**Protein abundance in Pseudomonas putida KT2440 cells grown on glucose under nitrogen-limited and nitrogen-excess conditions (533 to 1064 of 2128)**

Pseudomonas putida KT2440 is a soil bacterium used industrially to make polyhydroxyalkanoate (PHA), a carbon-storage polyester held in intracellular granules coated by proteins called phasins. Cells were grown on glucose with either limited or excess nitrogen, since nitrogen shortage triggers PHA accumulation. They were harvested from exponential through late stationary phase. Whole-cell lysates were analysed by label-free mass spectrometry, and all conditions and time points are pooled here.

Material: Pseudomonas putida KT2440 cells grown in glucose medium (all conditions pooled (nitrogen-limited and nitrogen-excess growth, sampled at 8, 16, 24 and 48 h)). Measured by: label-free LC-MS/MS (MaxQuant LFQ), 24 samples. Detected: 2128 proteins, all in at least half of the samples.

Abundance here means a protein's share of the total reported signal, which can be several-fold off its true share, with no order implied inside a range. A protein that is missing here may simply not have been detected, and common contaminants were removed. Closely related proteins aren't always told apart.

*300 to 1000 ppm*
* apeB – Probable M18 family aminopeptidase 2
* cysB – Transcriptional dual regulator / CysB-O-acetyl-L-serine
* dapB – 4-hydroxy-tetrahydrodipicolinate reductase
* fadD-I – Long-chain-fatty-acid/CoA ligase
* ffh – Signal recognition particle protein
* gntZ – Putative 6-phosphogluconate dehydrogenase, decarboxylating
* kauB – 4-guanidinobutyraldehyde dehydrogenase
* mcpG – Methyl-accepting chemotaxis protein McpG
* murC – UDP-N-acetylmuramate--L-alanine ligase
* polA – DNA polymerase I
* ppgL – L-alpha-hydroxyglutaric acid gamma-lactonase
* PP_0551 – MORN domain protein
* PP_0584 – Methyl-accepting chemotaxis transducer
* PP_1686 – Glutathione peroxidase
* PP_2111 – Putative aerotaxis receptor
* PP_3128 – Putative Exopolysaccharide biosynthesis/transport protein
* PP_4588 – Putative oxidoreductase (Nitroreductase family)
* rapA – RNA polymerase-associated protein RapA

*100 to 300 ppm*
* aacs – Acetoacetyl-coenzyme A synthetase
* acnA-II – Aconitate hydratase 1
* acsA2 – Acetyl-coenzyme A synthetase 2
* aguA – Agmatine deiminase
* alaA – Glutamate-pyruvate aminotransferase
* aldB-II – Aldehyde dehydrogenase
* algB – Alginate biosynthesis transcriptional regulatory protein AlgB
* algC – Phosphomannomutase/phosphoglucomutase
* algQ – Transcriptional regulatory protein AlgQ
* amaA – L-pipecolate oxidase
* amn – AMP nucleosidase
* aotP – Arginine/ornithine transport ATP-binding protein AotP
* apt – Adenine phosphoribosyltransferase
* argA – Amino-acid acetyltransferase
* argE – Acetylornithine deacetylase
* argF – Ornithine carbamoyltransferase
* aroB – 3-dehydroquinate synthase
* aroC – Chorismate synthase
* aspA – Aspartate ammonia-lyase
* astA-I – Arginine N-succinyltransferase
* astB – N-succinylarginine dihydrolase
* astE – Succinylglutamate desuccinylase
* atoA – Acetoacetyl CoA-transferase (Subunit A)
* bamE – Outer membrane protein assembly factor BamE
* betA – Oxygen-dependent choline dehydrogenase
* betB – Betaine aldehyde dehydrogenase
* betT-III – Choline/carnitine/betaine transporter BetTC
* betX – Choline / betaine / carnitine ABC transporter-substrate binding protein BetX
* bglX – Periplasmic beta-D-glucoside glucohydrolase
* bioD – ATP-dependent dethiobiotin synthetase BioD
* bkdAA – 2-oxoisovalerate dehydrogenase subunit alpha
* bkdAB – Branched-chain alpha-keto acid dehydrogenase complex, beta subunit
* cadA-III – Cadmium translocating P-type ATPase
* cbcV – Choline / betaine / carnitine ABC transporter-ATP binding subunit
* cheB1 – Protein-glutamate methylesterase/protein-glutamine glutaminase of group 1 operon
* cheR2 – Chemotaxis protein methyltransferase Cher2
* cheZ – Protein phosphatase CheZ
* cigR – Integral membrane protein
* clpV – Protein ClpV1
* cmk – Cytidylate kinase
* cobW – Protein CobW
* codA – Cytosine deaminase / isoguanine deaminase
* corC – Heat shock protein, Co2+ and Mg2+ efflux protein
* cpoB – Cell division coordinator CpoB
* cpsG – Phosphomannomutase
* cra – Catabolite repressor-activator, DNA-binding transcriptional dual regulator
* cti – Esterified fatty acid cis/trans isomerase
* cyaY – Iron-sulfur cluster assembly protein CyaY
* cyoA – Ubiquinol oxidase subunit 2
* cysA – Sulfate/thiosulfate import ATP-binding protein CysA
* cysG – Siroheme synthase
* dacB – D-alanyl-D-alanine carboxypeptidase
* dapC – N-succinyl-L,L-diaminopimelate aminotransferase alternative
* darP – Dual-action ribosomal maturation protein DarP
* davA – 5-aminopentanamidase
* dcd – dCTP deaminase
* ddlB – D-alanine--D-alanine ligase B
* deaD – ATP-dependent RNA helicase DeaD
* dfp – Coenzyme A biosynthesis bifunctional protein CoaBC
* dnaA – Chromosomal replication initiator protein DnaA
* dpkA – Delta 1-piperideine-2-carboxylate reductase
* dppA-II – Dipeptide ABC transporter-periplasmic binding protein
* dppA-IV – Periplasmic dipeptide transport protein
* dppD – Dipeptide ABC transporter-putative ATP binding subunit
* dxs – 1-deoxy-D-xylulose-5-phosphate synthase
* eco – Ecotin
* era – GTPase Era
* erpA – Iron-sulfur cluster insertion protein ErpA
* eutC – Ethanolamine ammonia-lyase small subunit
* exbD – TonB-gated outer membrane transporter-gating inner membrane protein
* fabF – 3-oxoacyl-[acyl-carrier-protein] synthase 2
* fliD – Flagellar hook-associated protein 2
* fmt – Methionyl-tRNA formyltransferase
* folD2 – Bifunctional protein FolD 2
* folP – Dihydropteroate synthase
* fpr-II – Ferredoxin--NADP(+) reductase
* fruB – Phosphotransferase system, fructose-specific EI/HPr/EIIA components
* ftsY – Signal recognition particle receptor FtsY
* gatC – Aspartyl/glutamyl-tRNA(Asn/Gln) amidotransferase subunit C
* gcdH – Glutaryl-CoA dehydrogenase
* gcvP1 – Glycine dehydrogenase (decarboxylating) 1
* gcvP2 – Glycine dehydrogenase (decarboxylating) 2
* gcvT – Aminomethyltransferase
* ggt – Gamma-glutamyltranspeptidase
* glgE – Alpha-1,4-glucan:maltose-1-phosphate maltosyltransferase
* glk – Glucokinase
* glmS – Glutamine--fructose-6-phosphate aminotransferase [isomerizing]
* glnE – Bifunctional glutamine synthetase adenylyltransferase/adenylyl-removing enzyme
* gltD – Glutamate synthase (NADPH) beta subunit
* gltL – Glutamate / aspartate ABC transporter-ATP binding subunit
* glxR – Tartronate semialdehyde reductase
* glyA1 – Serine hydroxymethyltransferase 1
* glyQ – Glycine--tRNA ligase alpha subunit
* gpsA – Glycerol-3-phosphate dehydrogenase [NAD(P)+]
* gshA – Glutamate--cysteine ligase
* gshB – Glutathione synthetase
* hbd – 3-hydroxybutyryl-CoA dehydrogenase
* hemO – Heme oxygenase
* hexR – HTH-type transcriptional regulator HexR
* hglS – 2-oxoadipate dioxygenase/decarboxylase
* hisC – Histidinol-phosphate aminotransferase
* hisE – Phosphoribosyl-ATP pyrophosphatase
* hisF – Imidazole glycerol phosphate synthase subunit HisF
* hisH – Imidazole glycerol phosphate synthase subunit HisH
* hisI – Phosphoribosyl-AMP cyclohydrolase
* hisP – Histidine lysine / arginine / ornithine ABC transporter-ATP binding subunit
* hisZ – ATP phosphoribosyltransferase regulatory subunit
* hldE – Bifunctional protein HldE
* hmgB – Fumarylacetoacetase
* hsdR – Type I restriction enzyme EcoAI R protein
* hslV – ATP-dependent protease subunit HslV
* hupA – DNA-binding protein HU-alpha
* ihfB – Integration host factor subunit beta
* ilvH – Acetohydroxybutanoate synthase / acetolactate synthase
* iscA – Iron-binding protein IscA
* iscX – Donor of Fe2+ and regulator of cysteine desulfurase activity
* ispA – Farnesyl diphosphate synthase
* ispB – Octaprenyl diphosphate synthase
* ispG – 4-hydroxy-3-methylbut-2-en-1-yl diphosphate synthase (flavodoxin)
* kdsA1 – 2-dehydro-3-deoxyphosphooctonate aldolase 1
* kdsA2 – 2-dehydro-3-deoxyphosphooctonate aldolase 2
* kdsB – 3-deoxy-manno-octulosonate cytidylyltransferase
* kdsC – 3-deoxy-D-manno-octulosonate 8-phosphate phosphatase KdsC
* kdsD – Arabinose 5-phosphate isomerase
* kguK – Putative 2-ketogluconokinase
* ldhA – D-lactate dehydrogenase
* lepA – Elongation factor 4
* leuD – 3-isopropylmalate dehydratase small subunit
* ligA – DNA ligase
* liuC – Methylglutaconyl-CoA hydratase
* livF-I – High-affinity branched-chain amino acid transport ATP-binding protein
* lpdG – Dihydrolipoyl dehydrogenase
* lptB – Lipopolysaccharide ABC transporter, subunit LptB
* lptC – Lipopolysaccharide export system protein LptC
* ltaE – L-threonine aldolase
* lysA-II – Diaminopimelate decarboxylase
* map – Methionine aminopeptidase
* mcpP – Methyl-accepting chemotaxis protein McpP
* mdh – Probable malate dehydrogenase
* mdtA – Multidrug efflux transport system-putative membrane fusion protein
* metF – Methylenetetrahydrofolate reductase
* metH – Methionine synthase
* metQ – Methionine ABC transporter, periplasmic binding protein
* metZ – O-succinylhomoserine sulfhydrylase
* mfd – Transcription-repair-coupling factor
* minE – Cell division topological specificity factor
* mnmA – tRNA-specific 2-thiouridylase MnmA
* mnmE – tRNA modification GTPase MnmE
* mnmG – tRNA uridine 5-carboxymethylaminomethyl modification enzyme MnmG
* motB – Flagellar motor rotation protein
* mpl – UDP-N-acetylmuramate--L-alanyl-gamma-D-glutamyl-meso-2,6-diaminoheptandioate ligase
* mqo2 – Probable malate:quinone oxidoreductase 2
* mrcA – Penicillin-insensitive transglycosylase/penicillin-sensitive transpeptidase
* msrA – Peptide methionine sulfoxide reductase MsrA
* mucB – Sigma factor AlgU regulatory protein MucB
* murD – UDP-N-acetylmuramoylalanine--D-glutamate ligase
* murG – UDP-N-acetylglucosamine--N-acetylmuramyl-(pentapeptide) pyrophosphoryl-undecaprenol N-acetylglucosamine transferase
* mvaB – Hydroxymethylglutaryl-CoA lyase
* nfuA – Fe/S biogenesis protein NfuA
* nspC – Carboxynorspermidine/carboxyspermidine decarboxylase
* nudE – ADP-sugar pyrophosphorylase
* nuoB – NADH-quinone oxidoreductase subunit B
* nuoF – NADH-quinone oxidoreductase subunit F
* nuoI – NADH-quinone oxidoreductase subunit I
* obg – GTPase Obg
* ompR – Two-component system DNA-binding response transcriptional dual regulator
* opgH – Glucans biosynthesis glucosyltransferase H
* orn – Oligoribonuclease
* oxyR – Oxidative and nitrosative stress transcriptional dual regulator
* panC – Pantothenate synthetase
* parC – DNA topoisomerase 4 subunit A
* parE – DNA topoisomerase 4 subunit B
* patD – Medium chain aldehyde dehydrogenase
* pcnB – Poly(A) polymerase I
* pdxH – Pyridoxine/pyridoxamine 5'-phosphate oxidase
* pedE – Quinoprotein alcohol dehydrogenase PedE
* petA – Ubiquinol-cytochrome c reductase iron-sulfur subunit
* pheA – Chorismate mutase/Prephenate dehydratase
* phhB – Pterin-4-alpha-carbinolamine dehydratase
* pntAA – Pyridine nucleotide transhydrogenase subunit alpha
* potA – Spermidine/putrescine import ATP-binding protein PotA
* ppc – Phosphoenolpyruvate carboxylase
* ppkB – Polyphosphate kinase 2
* ppx – Exopolyphosphatase
* PP_0017 – Putative transcriptional regulator
* PP_0018 – TIGR04255 family protein
* PP_0087 – DUF1161 domain-containing protein
* PP_0181 – TIGR02647 family protein
* PP_0285 – Probable Fe(2+)-trafficking protein
* PP_0299 – Uncharacterized protein
* PP_0335 – Glutathione S-transferase family protein
* PP_0354 – CBS domain protein
* PP_0370 – Acyl-CoA dehydrogenase family protein
* PP_0412 – Polyamine ABC transporter, periplasmic polyamine-binding protein
* PP_0550 – NAD(P)-binding domain-containing protein
* PP_0574 – DNA-binding response regulator, LuxR family
* PP_0592 – Oxidoreductase, short chain dehydrogenase/reductase family
* PP_0619 – Branched-chain amino acid ABC transporter, periplasmic amino acid-binding protein
* PP_0693 – Chromosome partitioning protein ParA
* PP_0725 – Conserved hypothetical TPR repeat protein
* PP_0742 – Renalase
* PP_0768 – Response regulator/TPR domain protein
* PP_0852 – Transcriptional regulator, Cro/CI family
* PP_0855 – Ancillary SecYEG translocon subunit
* PP_0886 – DUF541 domain-containing protein
* PP_0893 – ThiJ/PfpI family protein
* PP_0919 – ATPase
* PP_0973 – Nucleoid-associated protein PP_0973
* PP_1058 – peptidoglycan glycosyltransferase
* PP_1087 – Outer membrane protein, OmpA family
* PP_1111 – Putative Synthetase
* PP_1122 – OmpA family protein
* PP_1134 – FAD-dependent protein C-terminal domain-containing protein
* PP_1146 – Lipoprotein
* PP_1201 – Bacterial virulence domain-containing protein
* PP_1214 – Probable transcriptional regulatory protein PP_1214
* PP_1232 – Putative beta-barrel assembly-enhancing protease
* PP_1235 – AhpC/TSA family protein
* PP_1322 – Putative Lipoprotein
* PP_1325 – Putative lipoprotein
* PP_1348 – Putative MutT/nudix family protein/thiamine-phosphate pyrophosphorylase
* PP_1358 – Putative heme iron utilization protein
* PP_1488 – Methyl-accepting chemotaxis transducer
* PP_1502 – OmpA family protein
* PP_1510 – Putative Carboxyvinyl-carboxyphosphonate phosphorylmutase
* PP_1549 – Transcriptional regulator, Cro/CI family
* PP_1633 – Quorum-sensing-regulated virulence factor
* PP_1635 – DNA-binding response regulator
* PP_1646 – Putative Thioredoxin
* PP_1658 – Nucleoprotein/polynucleotide-associated enzyme
* PP_1659 – Cytochrome C
* PP_1661 – Putative Dehydrogenase subunit
* PP_1666 – DUF2066 domain-containing protein
* PP_1720 – Alcohol dehydrogenase, zinc-containing
* PP_1776 – Mannose-6-phosphate isomerase/mannose-1-phosphate guanylyltransferase
* PP_1780 – Putative mannosyltransferase
* PP_1791 – Putative Aldolase/synthase
* PP_1819 – Methyl-accepting chemotaxis transducer
* PP_1826 – Hydrolase, isochorismatase family
* PP_1838 – Sulfatase N-terminal domain-containing protein
* PP_1842 – Glutamine amidotransferase, class I
* PP_1865 – Transposase
* PP_1901 – UPF0434 protein PP_1901
* PP_1983 – PAS/PAC/GAF sensor-containing diguanylate cyclase/phosphodiesterase
* PP_1987 – Methlytransferase, UbiE/COQ5 family
* PP_2099 – DUF469 domain-containing protein
* PP_2128 – Putative CheV-like chemotaxis protein
* PP_2130 – Putative Soluble lytic transglycosylase
* PP_2215 – Acetyl-CoA acetyltransferase
* PP_2233 – Hydrolase, isochorismatase family
* PP_2292 – Uncharacterized protein
* PP_2307 – CHAD domain-containing protein
* PP_2320 – L,D-TPase catalytic domain-containing protein
* PP_2345 – PepSY domain-containing protein
* PP_2355 – Response regulator receiver protein
* PP_2361 – Putative chaperone protein
* PP_2364 – Peptidase M14 domain-containing protein
* PP_2370 – DUF934 domain-containing protein
* PP_2380 – Transporter
* PP_2422 – Alkyl hydroperoxide reductase AhpD
* PP_2447 – Peptidase C39 family protein
* PP_2486 – NADH-dependent flavin oxidoreductase, Oye family
* PP_2550 – Probable transcriptional regulatory protein PP_2550
* PP_2569 – Metabolite MFS transporter, MHS family
* PP_2688 – Circularly permuted ATP-grasp type 2 domain-containing protein
* PP_2867 – Pyridine nucleotide-disulphide oxidoreductase family protein
* PP_2932 – Amidase family protein
* PP_2942 – Response regulator
* PP_3106 – Uncharacterized protein
* PP_3130 – Uncharacterized protein
* PP_3135 – Putative Glycosyl transferase
* PP_3248 – Dyp-type peroxidase family protein
* PP_3444 – Glyoxalase family protein
* PP_3491 – Enoly-coenzyme A hydratase/isomerase family protein
* PP_3492 – Short-chain acyl-CoA dehydrogenase
* PP_3496 – Endoribonuclease L-PSP
* PP_3557 – Methyl-accepting chemotaxis transducer
* PP_3558 – Putative Amino acid transporter, periplasmic amino acid-binding protein
* PP_3593 – Amino acid ABC transporter, periplasmic binding protein
* PP_3629 – PhnB-like domain-containing protein
* PP_3636 – Putative Sulfonate ABC transporter, periplasmic sulfonate-binding protein
* PP_3638 – Putative Acyl-CoA dehydrogenase
* PP_3649 – Transcriptional regulator, GntR family
* PP_3680 – OLD protein-like TOPRIM domain-containing protein
* PP_3699 – Uncharacterized protein
* PP_3742 – Glutathione S-transferase family protein
* PP_3763 – Precorrin-6A synthase [deacetylating]
* PP_3768 – Putative shikimate 5-dehydrogenase
* PP_3775 – Putative sarcosine oxidase
* PP_3800 – Periplasmic protein
* PP_3801 – Putative Cation ABC transporter, periplasmic cation-binding protein
* PP_3904 – Uncharacterized protein
* PP_3909 – Uncharacterized protein
* PP_3984 – Putative transposase
* PP_4104 – Glutathione S-transferase family protein
* PP_4115 – Uncharacterized protein
* PP_4178 – Dienelactone hydrolase family protein
* PP_4199 – Putative Lipoprotein
* PP_4283 – Transcriptional regulator, GntR family
* PP_4315 – Putative enzyme
* PP_4332 – Chemotaxis protein CheW
* PP_4342 – Site-determining protein
* PP_4362 – HPt domain-containing protein
* PP_4377 – Putative Flagellin FlaG
* PP_4393 – Putative chemotaxis protein
* PP_4476 – Topoisomerase II
* PP_4517 – YecA family protein
* PP_4552 – MaoC-like domain-containing protein
* PP_4554 – Activator of Hsp90 ATPase homologue 1/2-like C-terminal domain-containing protein
* PP_4555 – YCII-related domain-containing protein
* PP_4556 – SnoaL-like domain-containing protein
* PP_4570 – Aspartyl/asparaginy/proline hydroxylase domain-containing protein
* PP_4573 – ATPase, AAA family
* PP_4602 – Transcriptional regulator, AraC family
* PP_4633 – SMc04008-like domain-containing protein
* PP_4685 – TfoX C-terminal domain-containing protein
* PP_4696 – Nitrogen regulation protein NR(I)
* PP_4720 – Putative RNA binding protein
* PP_4760 – Alcohol dehydrogenase, zinc-containing
* PP_4785 – Sel1 repeat family protein
* PP_4798 – Putative Membrane-bound lytic murein transglycosylase
* PP_4802 – UPF0250 protein PP_4802
* PP_4819 – Zinc finger/thioredoxin putative domain-containing protein
* PP_4888 – Putative methyl-accepting chemotaxis transducer
* PP_4910 – Histidine kinase
* PP_4931 – FAD dependent oxidoreductase domain-containing protein
* PP_4944 – Carbamoyltransferase
* PP_4959 – Diguanylate cyclase
* PP_4969 – DUF1090 domain-containing protein
* PP_4975 – Long-chain acyl-CoA thioester hydrolase family protein
* PP_4983 – Putative amine oxidase
* PP_5055 – Sulfurtransferase
* PP_5057 – Peptidase, M23/M37 family
* PP_5070 – ParA family protein
* PP_5077 – SPOR domain-containing protein
* PP_5099 – DUF4426 domain-containing protein
* PP_5112 – Putative processin peptidase
* PP_5113 – Predicted Zn-dependent peptidases
* PP_5173 – RND efflux transporter
* PP_5174 – Efflux membrane fusion protein, RND family
* PP_5175 – HlyD family secretion protein
* PP_5201 – UPF0149 protein PP_5201
* PP_5235 – Ubiquinone biosynthesis accessory factor UbiK
* PP_5267 – Putative cytochrome c5
* PP_5292 – Catabolite repression control protein
* PP_5295 – YicC family protein
* PP_5304 – Putative Lipoprotein
* PP_5311 – Putative signal transduction protein
* PP_5324 – Response regulator
* PP_5365 – Putative fatty acid methyltransferase
* PP_5426 – Uncharacterized protein
* PP_5431 – Tryptophan synthase subunit beta
* PP_5432 – DUF2789 domain-containing protein
* PP_5467 – Uncharacterized protein
* PP_5516 – Uncharacterized protein
* PP_5531 – DUF1993 domain-containing protein
* PP_5576 – Uncharacterized protein
* PP_5641 – Uncharacterized protein
* PP_5703 – Putative type 3 effector HopPmaJ
* prfC – Peptide chain release factor 3
* proA – Gamma-glutamyl phosphate reductase
* proB – Glutamate 5-kinase
* proC – Pyrroline-5-carboxylate reductase
* proI – Pyrroline-5-carboxylate reductase
* prpD – 2-methylcitrate dehydratase
* ptsN – Phosphotransferase system enzyme IIA, regulation of potassium transport
* purK – N5-carboxyaminoimidazole ribonucleotide synthase
* purU-II – Formyltetrahydrofolate deformylase
* pvdP – Pyoverdine biosynthesis related protein
* pvdR – Pyoverdine export membrane fusion protein PvdR
* pydB – D-hydantoinase/dihydropyrimidinase
* pyrB – Aspartate carbamoyltransferase catalytic subunit
* pyrC – Dihydroorotase-like protein
* pyrD – Dihydroorotate dehydrogenase (quinone)
* pyrE – Orotate phosphoribosyltransferase
* pyrF – Orotidine 5'-phosphate decarboxylase
* pyrH – Uridylate kinase
* quiA – Quinate dehydrogenase (Quinone)
* regA – Photosynthetic apparatus regulatory protein RegA
* rfbC – dTDP-4-dehydrorhamnose 3,5-epimerase
* rhdA – Sulfurtransferase
* ribA – GTP cyclohydrolase-2
* ribE – Riboflavin synthase
* rlmI – Ribosomal RNA large subunit methyltransferase I
* rlmL – Ribosomal RNA large subunit methyltransferase K/L
* rluB – Pseudouridine synthase
* rmd – Oxidoreductase Rmd
* rnc – Ribonuclease 3
* rpiA – Ribose-5-phosphate isomerase A
* rpoE – RNA polymerase sigma factor
* rpoN – RNA polymerase sigma-54 factor
* rsfS – Ribosomal silencing factor RsfS
* rsmH – Ribosomal RNA small subunit methyltransferase H
* sad-I – NAD+-dependent succinate semialdehyde dehydrogenase
* sbp-II – Sulfate ABC transporter
* sdhC – Succinate dehydrogenase membrane b-556 subunit
* secY – Protein translocase subunit SecY
* selB – Selenocysteyl-tRNA-specific translation elongation factor
* serB – Phosphoserine phosphatase
* sodB – Superoxide dismutase [Fe]
* soxA – Sarcosine oxidase subunit alpha
* speA – Biosynthetic arginine decarboxylase
* spoT – Bifunctional (P)ppGpp synthase/hydrolase
* spuB – Glutamylpolyamine synthetase
* spuC-II – Polyamine:pyruvate transaminase
* spuE – Spermidine/putrescine ABC transporter-periplasmic subunit
* spuI – Glutamylpolyamine synthetase
* srmB – ATP-dependent DEAD-box RNA helicase require for 50S ribosomal subunit biogenesis
* ssb – Single-stranded DNA-binding protein
* ssuA – Aliphatic sulfonate ABC transporter-periplasmic binding protein / transport of isethionate
* tas – Putative NAD(P)-linked reductase
* tgt – Queuine tRNA-ribosyltransferase
* thiG – Thiazole synthase
* tldD – Putative protease involved in Microcin B17 maturation and in sensitivity to the DNA gyrase inhibitor LetD
* tonB – Protein TonB
* tpiA – Triosephosphate isomerase
* treSB – Fused trehalose synthase B/maltokinase
* treZ – Malto-oligosyltrehalose trehalohydrolase
* trmJ – tRNA (cytidine/uridine-2-O-)-methyltransferase TrmJ
* trpB – Tryptophan synthase beta chain
* trx – Thioredoxin
* trxB – Thioredoxin reductase
* tsaE – tRNA threonylcarbamoyladenosine biosynthesis protein TsaE
* ttgA – Probable efflux pump periplasmic linker TtgA
* ttgB – Probable efflux pump membrane transporter TtgB
* ubiE – Ubiquinone/menaquinone biosynthesis C-methyltransferase UbiE
* ugpQ – Glycerophosphoryl diester phosphodiesterase
* upp – Uracil phosphoribosyltransferase
* ureG – Urease accessory protein UreG
* uup – DNA-binding ATPase involved in replication
* uvrA – UvrABC system protein A
* xenB – Xenobiotic reductase B
* xpt – Xanthine phosphoribosyltransferase
* xthA – Exodeoxyribonuclease III / apurinic/apyrimidinic endodeoxyribonuclease VI
* ybeZ – Uncharacterized protein
* ycaO – Cofactor of beta-methylthiolation of ribosomal protein S12
* ycgB – Putative type IV piliation protein
* ycgM – Putative isomerase/hydrolase
* ycgR – Flagellar brake protein YcgR
* yciK – Putative oxidoreductase
* ydfG – 3-hydroxy acid dehydrogenase, NADP-dependent / malonic semialdehyde reductase
* yghU – GSH-dependent disulfide bond oxidoreductase
* ygiF – Putative thiamine triphosphatase
* yhgF – Putative transcriptional accessory protein
* yhiI – Putative translation-related protein
* yiaD – OmpA/MotB domain-containing protein
* yihS – Aldose-ketose isomerase
* yqeF – Acetyl-CoA acetyltransferase

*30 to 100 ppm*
* alaC – Aminotransferase
* amgK – N-acetylmuramate/N-acetylglucosamine kinase
* aroE – Shikimate dehydrogenase (NADP(+))
* cadA-II – Cadmium translocating P-type ATPase
* cheY – Response regulator for chemotactic signal transduction
* cyoB – Cytochrome bo terminal oxidase subunit I
* davB – Lysine 2-monooxygenase
* dsbG – Thiol:disulfide interchange protein
* fdx – Ferredoxin
* flgM – Negative regulator of flagellin synthesis FlgM
* fliS – Flagellar secretion chaperone FliS
* ftsI – Peptidoglycan D,D-transpeptidase FtsI
* glpE – Thiosulfate sulfurtransferase GlpE
* gmk – Guanylate kinase
* hprA – Glycerate dehydrogenase
* hsdM – Type I restriction enzyme EcoEI M protein
* hyi – Hydroxypyruvate isomerase
* ilvA-II – L-threonine dehydratase
* lpxA – Acyl-[acyl-carrier-protein]--UDP-N-acetylglucosamine O-acyltransferase
* moaC – Cyclic pyranopterin monophosphate synthase
* mrp – Iron-sulfur cluster carrier protein
* msbA – ATP-dependent lipid A-core flippase
* nagZ – Beta-hexosaminidase
* pcaD – 3-oxoadipate enol-lactonase 2
* potF-IV – Putrescine-binding periplasmic protein
* PP_0165 – GGDEF domain protein
* PP_0228 – Putative serine acetyltransferase
* PP_0587 – 3-phosphoglycerate kinase
* PP_0599 – Paraquat-inducible protein B
* PP_0777 – Glutathione peroxidase
* PP_0803 – Protein secretion ABC efflux system, membrane fusion protein
* PP_0804 – Protein secretion ABC efflux system, permease and ATP-binding protein
* PP_1126 – Putative Hydrolase
* PP_1207 – HIT domain-containing protein
* PP_1389 – Oxaloacetate decarboxylase
* PP_1412 – 3-hydroxyisobutyryl-CoA hydrolase
* PP_1499 – Flavohemoglobin expression-modulating QEGLA motif protein
* PP_1663 – Dehydrogenase
* PP_2081 – Putative phosphoenolpyruvate synthase regulatory protein
* PP_2305 – PNPLA domain-containing protein
* PP_2739 – Putative Sensory box protein
* PP_3008 – Lipoprotein
* PP_3091 – ImcF-like family protein
* PP_3547 – Putative NAD(P)-binding oxidoreductase with NAD(P)-binding Rossmann-fold domain
* PP_4200 – Solute-binding protein family 3/N-terminal domain-containing protein
* PP_4295 – TetR family transcriptional regulator
* PP_4642 – Cyclic diguanosine monophosphate-binding protein
* PP_4780 – Putative Acyl-CoA dehydrogenase
* PP_5202 – Cell division protein ZapA
* PP_5332 – Putative glucose-6-phosphate 1-epimerase
* prpF – Aconitate isomerase
* pyrR – Pyrimidine operon regulatory protein/uracil phosphoribosyltransferase
* rbfA – Ribosome-binding factor A
* rlmB – 23S rRNA (guanosine-2'-O-)-methyltransferase RlmB
* rnd – Ribonuclease D
* rng – Endoribonuclease G (RNAse G)
* rpoS – RNA polymerase sigma factor RpoS
* rsmB – Ribosomal RNA small subunit methyltransferase B
* rsmG – Ribosomal RNA small subunit methyltransferase G
* slyB – Outer membrane lipoprotein
* thiD – Phosphomethylpyrimidine kinase
* trxC – Thioredoxin 2
* ubiG – Ubiquinone biosynthesis O-methyltransferase
* uvrY – Two-componenent system BarA/UvrY-regulatory subunit
* ybaK – Cys-tRNA(Pro)/Cys-tRNA(Cys) deacylase
* ypfJ – Zinc metalloprotease